== Cholesteryl esters, triglycerides and other neutral lipids in human blood plasma before arabinoxylan supplementation (rows 1–289 of 578) ==

Plasma was sampled from healthy and insulin-resistant adults at baseline, before a three-week escalating course of arabinoxylan fiber in a randomized crossover study of dietary fibers. Lipids were extracted with methyl tert-butyl ether, spiked with isotope-labelled standards, and measured by targeted MRM with differential ion mobility. This panel covers cholesteryl esters, triacylglycerols, diacylglycerols, free fatty acids, ceramides and hexosylceramides; triglycerides are named by one resolved fatty acid plus the combined composition of the other two.

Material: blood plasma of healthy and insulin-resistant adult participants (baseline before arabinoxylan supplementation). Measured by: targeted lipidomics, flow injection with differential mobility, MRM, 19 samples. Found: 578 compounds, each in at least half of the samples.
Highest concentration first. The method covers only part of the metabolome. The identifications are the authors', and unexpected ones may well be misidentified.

name	found_in
CE 18:2	19/19
CE 18:1	19/19
CE 16:0	19/19
CE 20:4	19/19
TG 18:1_34:1	19/19
FA 16:0	19/19
FA 18:0	19/19
TG 18:1_34:2	19/19
FA 18:1	19/19
TG 16:0_36:3	19/19
TG 18:2_34:1	19/19
TG 16:0_36:2	19/19
TG 18:1_36:2	19/19
TG 18:2_34:2	19/19
TG 18:1_36:3	19/19
FA 18:2	19/19
TG 16:0_34:1	19/19
TG 16:0_36:4	19/19
CE 18:0	16/19
TG 18:2_36:2	19/19
CE 18:3	13/19
TG 18:1_32:1	19/19
CE 16:1	10/19
CE 22:6	19/19
TG 18:2_36:3	19/19
CE 20:3	16/19
TG 18:1_34:0	19/19
TG 18:1_36:4	19/19
TG 18:1_34:3	19/19
TG 18:1_36:1	19/19
CE 20:5	12/19
CE 14:0	19/19
TG 16:0_34:2	10/19
TG 16:0_36:1	19/19
TG 18:0_34:1	19/19
TG 18:1_32:0	10/19
FA 14:0	19/19
TG 18:0_36:2	19/19
TG 18:2_32:0	13/19
TG 18:1_32:2	19/19
FA 24:1	19/19
TG 18:2_32:1	13/19
TG 16:1_34:2	19/19
TG 18:2_36:4	19/19
TG 18:2_34:0	13/19
TG 16:0_32:1	19/19
TG 16:1_36:3	13/19
TG 22:6_34:1	19/19
TG 20:4_34:1	19/19
TG 18:3_34:2	19/19
TG 18:3_34:1	13/19
FA 16:1	19/19
TG 14:0_36:3	16/19
CE 17:0	19/19
FA 17:0	19/19
TG 18:1_30:0	19/19
TG 18:0_36:3	12/19
FA 20:0	19/19
CE 15:0	19/19
TG 16:1_34:1	10/19
TG 20:4_36:2	19/19
TG 16:0_36:5	19/19
TG 18:3_36:2	19/19
TG 20:4_34:2	19/19
FA 24:0	19/19
TG 16:0_32:0	19/19
TG 22:6_34:2	19/19
TG 18:1_33:1	19/19
FA 18:3	19/19
TG 16:1_36:4	19/19
TG 18:1_36:5	19/19
TG 18:1_35:1	19/19
TG 18:2_32:2	19/19
TG 18:3_36:3	19/19
FA 22:0	19/19
TG 18:1_38:5	19/19
TG 18:0_36:4	16/19
TG 20:4_36:3	19/19
FA 15:0	19/19
DG 18:1_18:2	16/19
TG 22:5_34:1	19/19
TG 18:2_30:0	19/19
CE 22:5	19/19
TG 20:4_36:1	19/19
FA 20:4	19/19
FA 22:1	19/19
TG 16:0_38:5	19/19
TG 14:0_34:1	13/19
TG 14:0_34:2	16/19
Cer 18:1;O2/24:0	19/19
TG 18:1_38:4	19/19
TG 20:3_34:1	19/19
TG 16:0_38:4	19/19
TG 16:0_32:2	13/19
FA 12:0	19/19
TG 16:0_34:0	10/19
FA 22:6	19/19
TG 18:1_38:6	19/19
TG 18:2_33:1	19/19
TG 22:5_34:2	19/19
TG 16:0_35:2	19/19
TG 14:0_36:4	19/19
TG 16:0_40:7	19/19
TG 16:0_38:3	19/19
TG 18:2_35:1	19/19
TG 17:0_36:3	19/19
TG 18:1_36:0	19/19
TG 16:1_32:1	19/19
TG 17:0_36:2	19/19
TG 18:2_38:5	19/19
TG 58:8_22:6	19/19
TG 16:0_38:6	19/19
FA 20:1	19/19
TG 16:0_40:6	19/19
TG 18:2_36:5	19/19
TG 20:5_34:1	19/19
TG 20:3_34:2	19/19
TG 18:1_30:1	13/19
FA 20:3	19/19
TG 18:2_35:2	19/19
TG 18:1_34:4	19/19
TG 18:0_34:0	19/19
TG 58:9_22:6	19/19
TG 18:2_30:1	19/19
DG 16:0_18:0	10/19
TG 18:3_32:0	19/19
Hex2Cer 16:0	19/19
TG 20:2_34:1	19/19
TG 16:1_36:1	16/19
TG 18:0_32:1	16/19
TG 20:4_36:4	19/19
TG 18:1_38:3	19/19
TG 15:0_36:3	19/19
TG 18:0_34:3	19/19
TG 15:0_36:2	19/19
TG 18:2_38:4	19/19
TG 18:3_36:4	19/19
FA 22:5	19/19
TG 16:0_38:2	19/19
TG 20:5_34:2	19/19
DG 18:1_18:1	10/19
TG 20:1_34:1	19/19
TG 16:1_34:3	19/19
TG 16:0_30:0	19/19
TG 18:3_34:0	19/19
TG 20:3_36:2	19/19
TG 16:1_32:0	19/19
TG 18:2_38:6	19/19
DG 16:0_16:0	10/19
TG 18:3_36:1	19/19
TG 18:3_32:1	19/19
TG 18:2_36:0	19/19
TG 14:0_36:1	19/19
TG 18:0_38:5	19/19
CE 20:2	19/19
TG 20:4_32:0	19/19
TG 20:5_36:2	19/19
TG 16:0_36:0	19/19
TG 18:1_38:2	19/19
FA 20:2	19/19
TG 22:6_32:0	19/19
FA 14:1	19/19
TG 22:6_32:1	19/19
TG 20:4_32:1	19/19
CE 20:0	19/19
TG 18:3_34:3	19/19
TG 20:4_34:0	19/19
TG 20:2_34:2	19/19
TG 20:3_36:3	19/19
TG 18:2_33:2	19/19
DG 16:0_18:2	16/19
TG 20:5_36:3	19/19
TG 16:0_33:1	13/19
TG 17:0_34:2	19/19
TG 18:2_33:0	19/19
TG 18:0_32:0	10/19
DG 16:0_18:1	10/19
Cer 18:1;O2/24:1	19/19
CE 18:4	19/19
TG 20:1_34:2	19/19
TG 22:4_34:1	19/19
TG 18:1_32:3	19/19
TG 16:0_40:8	19/19
TG 22:6_34:0	19/19
TG 14:0_34:3	19/19
TG 18:1_30:2	19/19
CE 14:1	19/19
TG 18:2_34:4	19/19
TG 16:0_39:1	19/19
TG 20:4_34:3	19/19
TG 16:0_33:2	19/19
TG 14:1_34:1	19/19
TG 16:0_32:3	19/19
TG 16:0_34:4	19/19
TG 15:0_34:1	16/19
TG 58:10_22:6	19/19
TG 18:0_38:6	19/19
TG 18:2_31:0	19/19
TG 16:0_40:5	19/19
TG 58:8_18:1	19/19
HexCer with a 24:0 acyl chain	19/19
Cer 18:1;O2/22:0	19/19
TG 17:0_36:4	19/19
TG 18:0_36:1	10/19
TG 18:2_38:3	19/19
TG 18:1_33:0	11/19
TG 18:0_32:2	16/19
FA 20:5	19/19
TG 15:0_34:2	19/19
TG 16:1_36:5	19/19
TG 58:7_22:6	19/19
TG 22:6_34:3	19/19
TG 58:8_22:5	19/19
TG 22:4_34:2	19/19
TG 14:0_32:1	16/19
TG 58:7_18:1	19/19
TG 18:0_36:5	19/19
TG 18:1_35:0	19/19
FA 22:4	19/19
TG 18:1_28:0	16/19
TG 18:0_38:4	19/19
TG 22:5_32:0	19/19
TG 15:0_36:4	19/19
TG 12:0_36:3	19/19
TG 12:0_36:2	19/19
TG 20:3_32:1	19/19
TG 20:0_34:1	19/19
CE 20:1	19/19
TG 20:2_36:2	19/19
TG 58:9_20:4	19/19
TG 18:2_38:2	19/19
TG 17:0_34:1	11/19
TG 16:0_37:2	19/19
TG 18:1_38:7	19/19
TG 16:0_37:0	19/19
TG 16:1_34:0	11/19
TG 22:5_32:1	19/19
HexCer with a 22:0 acyl chain	19/19
TG 14:1_34:2	19/19
TG 12:0_34:1	19/19
TG 20:1_36:3	19/19
TG 18:3_32:2	19/19
TG 14:1_36:2	19/19
TG 20:4_38:6	19/19
TG 20:3_36:1	19/19
TG 18:2_28:0	19/19
HexCer with a 24:1 acyl chain	19/19
DG 16:1_18:1	19/19
TG 14:0_32:0	16/19
TG 20:3_36:4	19/19
TG 20:3_32:0	19/19
TG 18:1_28:1	19/19
HexCer with a 16:0 acyl chain	19/19
TG 14:0_32:2	19/19
TG 18:1_37:0	19/19
TG 18:1_36:6	19/19
DG 18:1_20:4	19/19
TG 16:1_38:5	19/19
TG 20:5_36:4	19/19
TG 16:0_30:2	19/19
TG 22:5_34:0	19/19
TG 16:0_38:1	19/19
TG 20:2_36:3	19/19
TG 58:6_18:1	19/19
FA 22:2	19/19
TG 16:0_36:6	19/19
TG 18:2_30:2	19/19
TG 58:9_18:1	19/19
CE 22:4	19/19
TG 20:5_36:1	19/19
TG 18:2_32:3	19/19
TG 16:1_38:4	19/19
TG 20:4_36:0	19/19
TG 58:9_18:2	19/19
TG 18:1_37:2	19/19
TG 18:1_39:1	19/19
TG 20:4_32:2	19/19
TG 18:3_30:0	19/19
TG 58:7_22:5	10/19
DG 18:0_18:2	18/19
TG 20:5_32:0	19/19
TG 20:4_36:5	19/19
TG 16:1_32:2	10/19
TG 22:5_34:3	19/19
TG 58:8_18:2	19/19
TG 20:2_32:1	19/19
TG 22:6_32:2	19/19
CE 22:0	18/19
TG 12:0_34:2	19/19

Cholesteryl linoleate stands well above every other species, followed by cholesteryl oleate and palmitate, reflecting the esterified cholesterol carried in LDL and HDL. Palmitate, stearate and oleate lead the free fatty acids, and the most abundant triglycerides carry oleate, palmitate and linoleate. Ceramides and hexosylceramides are measured but sit far lower in the ranking.